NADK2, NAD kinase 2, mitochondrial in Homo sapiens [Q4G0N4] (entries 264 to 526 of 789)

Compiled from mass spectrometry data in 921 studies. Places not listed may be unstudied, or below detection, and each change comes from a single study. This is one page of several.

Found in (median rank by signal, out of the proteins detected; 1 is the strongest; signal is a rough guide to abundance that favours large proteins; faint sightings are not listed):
• aortic smooth muscle cells	rank 2200 of 5300 (1 study)
• naive T cells	rank 2200 of 5400 (1 study)
• vertebra	rank 2300 of 5700 (1 study)
• K562 cells	rank 2400 of 6200 (19 studies, middle half 1700 to 2600)
• neural stem cells	rank 2800 of 8400 (2 studies, 2300 to 3200)
• thoracic aorta	rank 2500 of 6800 (1 study)
• lung	rank 2600 of 7300 (4 studies, 1500 to 3100)
• ovarian tumor	rank 2600 of 7300 (3 studies, 1900 to 3700)
• Huh7 xenograft tumor (Homo sapiens with Mus musculus)	rank 2000 of 4400 (1 study)
• CD34+ bone marrow cells	rank 1900 of 4100 (1 study)
• induced neurons	rank 2300 of 5900 (5 studies, 2000 to 3500)
• Kasumi-1 cells	rank 2000 of 4500 (3 studies, 960 to 2100)
• T47D cells	rank 2100 of 4800 (7 studies, 1200 to 3300)
• lung tumor	rank 2500 of 6600 (3 studies, 2400 to 2800)
• ventricular zone	rank 1500 of 2600 (1 study)
• podocytes	rank 1600 of 2900 (1 study)
• pericytes (Homo sapiens with Severe acute respiratory syndrome coronavirus 2)	rank 2500 of 6500 (1 study)
• THP-1 macrophages	rank 2300 of 5500 (6 studies, 1800 to 3200)
• THP-1 macrophages (Homo sapiens with Vaccinia virus)	rank 2600 of 7200 (1 study)
• RS4;11 cells	rank 2300 of 5800 (1 study)
• myoblasts (Homo sapiens with Zika virus)	rank 1800 of 3300 (1 study)
• HCC1937 cells	rank 2000 of 4100 (1 study)
• MDA-MB-415 cells	rank 2000 of 4000 (1 study)
• esophagus	rank 2400 of 5900 (2 studies, 1800 to 2900)
• OCI-AML2 cells	rank 2200 of 5200 (2 studies, 1700 to 2800)
• RC-K8 cells	rank 2700 of 7800 (1 study)
• RMG-1 cells	rank 1600 of 2500 (1 study)
• myocardium	rank 1700 of 2800 (1 study)
• AMO-1 cells	rank 2300 of 5300 (1 study)
• EGI-1 cells	rank 2400 of 5800 (1 study)
• LS174T cells	rank 2400 of 6000 (1 study)
• iPSC-derived cortical neurons	rank 2300 of 5500 (2 studies, 1500 to 3100)
• middle temporal gyrus	rank 1800 of 3200 (1 study)
• MEL202 R625G-DEG cells	rank 2800 of 7900 (1 study)
• luminal progenitor cells	rank 2400 of 5800 (1 study)
• subcutaneous adipose tissue	rank 2200 of 4800 (2 studies, 1400 to 2900)
• A-498 cells	rank 2700 of 7400 (1 study)
• U937 cells	rank 2400 of 5800 (5 studies, 1800 to 2500)
• myoblasts	rank 1800 of 3400 (1 study)
• PL-21 cells	rank 2400 of 5700 (1 study)
• PC-3 cells	rank 2400 of 6000 (8 studies, middle half 2000 to 3300)
• CuFi-5 cells	rank 1900 of 3700 (1 study)
• iPSC-derived endothelial cells	rank 2600 of 6700 (1 study)
• colon	rank 2100 of 4300 (4 studies, 1500 to 2700)
• MDA-MB-231 cells	rank 2400 of 5700 (21 studies, middle half 1800 to 3000)
• bone marrow mesenchymal stromal cells	rank 2200 of 4800 (2 studies, 1900 to 2500)
• OVCAR-3 cells	rank 2900 of 8700 (2 studies, 2100 to 3800)
• skull	rank 2100 of 4200 (2 studies, 1900 to 2200)
• right atrial appendage	rank 2000 of 3900 (1 study)
• KM12 cells	rank 2100 of 4300 (1 study)
• ovarian carcinoma	rank 2100 of 4400 (1 study)
• telencephalic organoids	rank 2500 of 5900 (1 study)
• colon mucosa	rank 2200 of 4600 (2 studies, 2000 to 2400)
• OV81.2 cells	rank 2700 of 7200 (1 study)
• UM-UC-3 cells	rank 2300 of 5200 (1 study)
• memory T cells	rank 2400 of 5500 (1 study)
• trigeminal ganglion	rank 1500 of 2300 (1 study)
• iPSC-derived cardiac cells	rank 2700 of 6800 (1 study)
• A549 cells (Homo sapiens with Influenza A virus)	rank 3000 of 8600 (3 studies, 2300 to 3000)
• retinal pigment epithelium	rank 2700 of 7100 (1 study)
• EOL-1 cells	rank 2500 of 5900 (1 study)
• meninges	rank 1700 of 2800 (2 studies, 1400 to 2000)
• soleus muscle	rank 2200 of 4700 (2 studies, 2100 to 2400)
• teratoma	rank 1900 of 3400 (1 study)
• cytotrophoblast progenitor cells	rank 1800 of 2900 (1 study)
• cardiac organoids	rank 2400 of 5200 (2 studies, 1800 to 2900)
• anterior lens capsule	rank 2400 of 5500 (1 study)
• iPSC-derived neurons	rank 2800 of 7500 (4 studies, 880 to 3400)
• A2780 cells	rank 2800 of 7300 (3 studies, 2200 to 3000)
• chronic lymphocytic leukemia cells	rank 2000 of 3800 (3 studies, 1100 to 2800)
• HEK293T cells	rank 2600 of 6200 (31 studies, middle half 2000 to 3000)
• SKM-1 cells	rank 2600 of 6000 (1 study)
• MOLM-13 cells	rank 2500 of 5800 (3 studies, 990 to 2800)
• skeletal muscle myotubes	rank 1900 of 3400 (2 studies, 1700 to 2200)
• cancer-associated fibroblasts	rank 2700 of 6700 (2 studies, 2300 to 3200)
• HLE-B3 cells	rank 2300 of 4600 (1 study)
• MOLT-4 cells	rank 2500 of 5600 (2 studies, 2200 to 2800)
• Jurkat cells	rank 2800 of 7100 (10 studies, middle half 2300 to 3600)
• A673 cells	rank 2600 of 5900 (2 studies, 2100 to 3000)
• iPSC-derived macrophages	rank 2800 of 7200 (2 studies, 2600 to 3000)
• paraganglioma	rank 2000 of 3500 (1 study)
• RD cells	rank 3000 of 7700 (2 studies, 2900 to 3000)
• MD55A3 cells	rank 3000 of 7700 (1 study)
• MCF-7 cells	rank 2700 of 6400 (20 studies, middle half 2100 to 3200)
• 1BR3-hTERT cells	rank 2900 of 7400 (1 study)
• SH-SY5Y cells	rank 3000 of 8000 (10 studies, middle half 2700 to 3500)
• HPNE cells	rank 2400 of 4900 (1 study)
• skull bone marrow	rank 2200 of 4300 (1 study)
• pancreatic tumor epithelium	rank 1900 of 3200 (1 study)
• bladder cancer cell lines	rank 2400 of 4900 (1 study)
• SK-BR-3 cells	rank 2600 of 5700 (2 studies, 2400 to 2700)
• cardiac microtissue	rank 2000 of 3300 (1 study)
• OPM-2 cells	rank 3100 of 8100 (1 study)
• rectal cancer	rank 2200 of 4000 (1 study)
• THP-1 cells (Homo sapiens with Mycobacterium marinum)	rank 1900 of 3100 (1 study)
• Calu-3 cells	rank 3000 of 7400 (2 studies, 1900 to 4000)
• U-87 MG cells	rank 3100 of 7900 (2 studies)
• OCI-AML5 cells	rank 2700 of 5900 (1 study)
• DKFZ-BT66 cells	rank 2600 of 5700 (1 study)
• Calu-3 cells (Homo sapiens with Severe acute respiratory syndrome coronavirus 2)	rank 3000 of 7400 (3 studies, 2000 to 4000)
• glioblastoma primary cells	rank 2000 of 3200 (1 study)
• OCI cells	rank 1900 of 2900 (1 study)
• KGN cells	rank 2300 of 4600 (2 studies, 1900 to 2800)
• U2OS cells	rank 2800 of 6700 (12 studies, middle half 2300 to 3400)
• sensorimotor cortex	rank 2000 of 3200 (1 study)
• HAP1 cells	rank 3000 of 7100 (9 studies, middle half 2300 to 3800)
• JHOC-5 cells	rank 2900 of 6900 (2 studies)
• synovial fibroblasts	rank 2700 of 6000 (1 study)
• 1321N1 cells	rank 3600 of 11000 (1 study)
• MDA-MB-468 cells	rank 2800 of 6200 (4 studies, 2000 to 3200)
• neutrophils	rank 2200 of 3900 (2 studies, 1600 to 2800)
• frontal lobe	rank 1900 of 2900 (1 study)
• KM12C cells	rank 2900 of 6800 (1 study)
• SW480 and SW620 cells	rank 2100 of 3700 (1 study)
• mesenchymal stem cells	rank 2500 of 4800 (4 studies, 1400 to 3000)
• TT cells	rank 3200 of 8100 (1 study)
• mammary epithelial and breast cancer cell lines	rank 2300 of 4300 (1 study)
• Ishikawa cells	rank 2900 of 6800 (1 study)
• Ewing sarcoma cells	rank 3100 of 7300 (1 study)
• UPMM3 cells	rank 2000 of 3200 (1 study)
• transplanted colon organoids	rank 2400 of 4700 (1 study)
• UPMD2 cells	rank 2000 of 3200 (1 study)
• A549-hACE2 cells (Homo sapiens with Severe acute respiratory syndrome coronavirus 2)	rank 2900 of 6700 (1 study)
• H441 cells	rank 3200 of 7700 (2 studies)
• monocyte-derived macrophages	rank 2700 of 5800 (5 studies, 1400 to 3700)
• SK-OV-3 cells	rank 2500 of 4900 (2 studies, 2100 to 3000)
• mesangial cells	rank 3000 of 6800 (1 study)
• A549-hACE2 cells	rank 3000 of 6700 (1 study)
• C3A cells	rank 2100 of 3400 (1 study)
• monocytes	rank 1900 of 2800 (1 study)
• iPSC-derived dopaminergic neurons	rank 3400 of 8800 (1 study)
• HT-29 cells	rank 3300 of 8300 (4 studies, 2800 to 4100)
• melanoma	rank 3100 of 7300 (3 studies, 2100 to 4800)
• iPSC-derived cardioids	rank 2500 of 4600 (1 study)
• MDA-MB-231-LM2 cells	rank 2700 of 5600 (1 study)
• KBM-7 cells	rank 3200 of 7500 (1 study)
• CD8+ CAR-T cells	rank 2900 of 6400 (1 study)
• T24 cells	rank 3200 of 7700 (2 studies, 3200 to 3300)
• HK-2 cells	rank 2500 of 4600 (2 studies, 2200 to 2900)
• HUVEC	rank 3100 of 7300 (4 studies, 2600 to 4800)
• renal proximal tubular epithelial cells	rank 3200 of 7500 (1 study)
• stem cell-derived cardiomyocyte aggregates	rank 2300 of 4000 (1 study)
• brown adipocytes	rank 2000 of 3100 (1 study)
• enteroids	rank 2900 of 6300 (1 study)
• A549 cells	rank 3200 of 7200 (19 studies, middle half 2700 to 3500)
• hCMEC/D3 cells	rank 2800 of 5500 (2 studies, 1900 to 3600)
• pheochromocytoma cells	rank 2200 of 3600 (1 study)
• SK-N-BE(2) cells	rank 3000 of 6600 (2 studies, 2500 to 3500)
• BE(2)-C cells	rank 3200 of 7400 (1 study)
• blood neutrophils	rank 2500 of 4400 (4 studies, 1800 to 2800)
• tonsil	rank 2600 of 5000 (1 study)
• SET-2 cells	rank 2900 of 5900 (1 study)
• diffuse intrinsic pontine glioma cells	rank 2200 of 3300 (1 study)
• pelvis	rank 2800 of 5400 (1 study)
• A549-ACE2 cells	rank 2900 of 6000 (2 studies, 2100 to 3700)
• SaOS-2 cells	rank 2800 of 5400 (2 studies, 1900 to 3600)
• SK-MEL-2 cells	rank 3000 of 6600 (1 study)
• NB1 cells	rank 3400 of 8300 (2 studies, 3000 to 3900)
• skin fibroblasts	rank 3100 of 6700 (2 studies, 2900 to 3300)
• vertebra bone marrow	rank 2800 of 5400 (1 study)
• K029A cells	rank 3100 of 6600 (1 study)
• urothelial cells	rank 3300 of 7500 (1 study)
• monocyte-derived mature dendritic cells (Homo sapiens with Human alphaherpesvirus 1)	rank 2400 of 3900 (1 study)
• SK-N-SH cells	rank 2200 of 3300 (1 study)
• bone marrow stromal stem cells	rank 2300 of 3700 (1 study)
• iPSC-derived retinal pigment epithelium	rank 3300 of 7600 (1 study)
• NCI-H838 cells	rank 2100 of 3100 (1 study)
• mature monocyte-derived dendritic cells	rank 2400 of 3800 (1 study)
• colorectal adenoma	rank 2800 of 5200 (2 studies, 2500 to 3000)
• LUHMES cells	rank 2600 of 4700 (2 studies, 2200 to 3100)
• T-ALL cells	rank 3300 of 7500 (1 study)
• A549-ACE2 cells (Homo sapiens with Severe acute respiratory syndrome coronavirus 2)	rank 3000 of 6000 (2 studies, 2100 to 3900)
• KCNR cells	rank 3600 of 8700 (1 study)
• renal proximal tubular epithelial cells (Homo sapiens with BK polyomavirus)	rank 3300 of 7500 (1 study)
• SW620 cells	rank 3200 of 6800 (3 studies, 1900 to 3300)
• interventricular septum	rank 2800 of 5400 (1 study)
• low-grade serous ovarian carcinoma cell lines	rank 2900 of 5500 (1 study)
• ARPE-19 cells	rank 3500 of 8300 (1 study)
• DLD-1 cells	rank 3200 of 6600 (5 studies, 2400 to 4300)
• HEK293 Flp-In cells	rank 3600 of 8400 (1 study)
• liver sinusoidal endothelial cells	rank 3200 of 6800 (1 study)
• HFFF-TERT fibroblasts (Homo sapiens with human cytomegalovirus)	rank 3000 of 5800 (1 study)
• MUTZ-3 cells	rank 2500 of 4200 (1 study)
• HaCaT cells	rank 3600 of 8400 (3 studies, 2700 to 3600)
• SK-MEL-28 cells	rank 4100 of 11000 (1 study)
• GAMG cells	rank 3300 of 7000 (2 studies, 3200 to 3300)
• urothelial cells (Homo sapiens with BK polyomavirus)	rank 3400 of 7500 (1 study)
• LPS141 cells	rank 3200 of 6600 (1 study)
• iPSC-derived myoblasts	rank 3000 of 5700 (1 study)
• Panc 10.05 cells	rank 2900 of 5500 (1 study)
• iPSC-derived podocytes	rank 2300 of 3400 (1 study)
• Expi293F cells	rank 2300 of 3400 (1 study)
• monocyte-derived mature dendritic cells (Homo sapiens with Human alphaherpesvirus 2)	rank 2500 of 3900 (1 study)
• AC16 cells (Homo sapiens with Severe acute respiratory syndrome coronavirus 2)	rank 2600 of 4400 (1 study)
• temporal cortex	rank 2800 of 4800 (2 studies, 2600 to 2900)
• olfactory mucosa	rank 2300 of 3300 (1 study)
• thyroid gland	rank 2600 of 4100 (2 studies, 2500 to 2600)
• RH36 cells	rank 2600 of 4300 (1 study)
• imBMEP-A cells	rank 2400 of 3500 (1 study)
• Mono-Mac-6 cells	rank 3100 of 6000 (1 study)
• lymphoma cell lines	rank 3800 of 9100 (1 study)
• SW480 cells	rank 3600 of 7900 (5 studies, 2000 to 6300)
• cultured breast cell line	rank 3400 of 6900 (1 study)
• MM.1S cells	rank 3000 of 5600 (8 studies, middle half 2500 to 3200)
• head and neck squamous cell carcinoma tumor	rank 3900 of 9200 (1 study)
• skin	rank 2900 of 5000 (4 studies, 2000 to 3100)
• cardiac fibroblasts	rank 2600 of 3900 (1 study)
• KM12SM cells	rank 3300 of 6700 (1 study)
• BT40 cells	rank 2800 of 4600 (1 study)
• monocyte-derived mature dendritic cells	rank 2600 of 3900 (1 study)
• Flp-In 293 cells	rank 3600 of 7700 (1 study)
• colon organoids	rank 3600 of 7500 (1 study)
• RKO cells	rank 3500 of 7000 (5 studies, 3000 to 4800)
• hESC-derived organoids	rank 3500 of 7200 (1 study)
• femoral artery	rank 2500 of 3600 (1 study)
• dermal fibroblasts	rank 3200 of 5800 (4 studies, 2900 to 4100)
• pancreatic duct-like organoids	rank 3000 of 5200 (2 studies, 2100 to 3900)
• ovarian clear cell carcinoma cells	rank 3300 of 6100 (1 study)
• CD4+CCR6+ T cells	rank 3000 of 5000 (1 study)
• MM6 cells	rank 3200 of 5900 (1 study)
• HCT116 cells	rank 3500 of 7000 (14 studies, middle half 3100 to 4300)
• brain organoids (Homo sapiens with Oropouche virus)	rank 3100 of 5200 (1 study)
• MRC-5 cells	rank 3300 of 5900 (1 study)
• mature monocyte-derived dendritic cells (Homo sapiens with human herpesvirus 1)	rank 2600 of 3800 (1 study)
• testis	rank 3200 of 5700 (1 study)
• IGROV1 cells	rank 3100 of 5200 (1 study)
• CaOV3 cells	rank 3000 of 5000 (1 study)
• LS1034 cells	rank 3800 of 7900 (1 study)
• MRC-5 cells (Homo sapiens with Simian adenovirus Y25 with Severe acute respiratory syndrome coronavirus 2)	rank 3300 of 5900 (1 study)
• A549 cells (Homo sapiens with Severe acute respiratory syndrome coronavirus 2)	rank 3400 of 6000 (2 studies, 2800 to 3900)
• AGS cells	rank 3500 of 6500 (2 studies, 3400 to 3500)
• A1847 cells	rank 2900 of 4400 (1 study)
• dermal microvascular endothelial cells	rank 3600 of 6700 (2 studies, 3300 to 3900)
• HFFF-TERT fibroblasts (Homo sapiens with Human betaherpesvirus 5)	rank 3400 of 6200 (1 study)
• MAST109 cells	rank 4100 of 8700 (1 study)
• cholangiocytes	rank 3800 of 7500 (1 study)
• bronchoalveolar lavage fluid	rank 3000 of 4600 (1 study)
• placenta barrier model	rank 3700 of 7000 (1 study)
• A375 cells	rank 3500 of 6100 (11 studies, middle half 2900 to 3700)
• HCCLM3 cells	rank 3400 of 5800 (1 study)
• intermediate monocytes	rank 2800 of 4100 (1 study)
• NCI-H2030 cells	rank 3300 of 5600 (2 studies, 3300 to 3400)
• pelvis bone marrow	rank 3300 of 5500 (1 study)
• DKFZ-BT40 cells	rank 3400 of 5600 (1 study)
• DU145 cells	rank 3500 of 6200 (2 studies, 3500 to 3600)
• granulosa cells	rank 3000 of 4600 (3 studies, 1400 to 3200)
• intestinal organoid monolayers (Homo sapiens with microbial community)	rank 3600 of 6300 (1 study)
• nasal epithelium ALI culture	rank 3000 of 4300 (1 study)
• fibroblasts	rank 3800 of 7000 (4 studies, 3000 to 4700)
• CD4+ T cells	rank 4000 of 7700 (2 studies, 2800 to 5200)
• MCF7 and T47D cells	rank 3900 of 7400 (1 study)
• HEK293T cells (Homo sapiens with Severe acute respiratory syndrome coronavirus 2)	rank 3300 of 5200 (1 study)
• SK-N-SH cells (Homo sapiens with Severe acute respiratory syndrome coronavirus 2)	rank 3100 of 4600 (1 study)
• SEM cells	rank 4100 of 8100 (1 study)
• Mast97 cells	rank 4300 of 8700 (1 study)
• N/TERT keratinocytes	rank 3200 of 4700 (1 study)
• OCI-Ly1 cells	rank 4100 of 7900 (1 study)
• H1299 cells	rank 4000 of 7500 (2 studies, 3900 to 4100)
• Merkel cell carcinoma xenograft tumor (Homo sapiens with Mus musculus)	rank 4800 of 11000 (1 study)
• CD4+ CAR-T cells	rank 3300 of 5100 (1 study)
• iPSC-derived midbrain progenitor cells	rank 3800 of 6700 (1 study)
• JeKo-1 cells	rank 3500 of 5500 (1 study)
• HEL92.1.7 cells	rank 3600 of 5800 (1 study)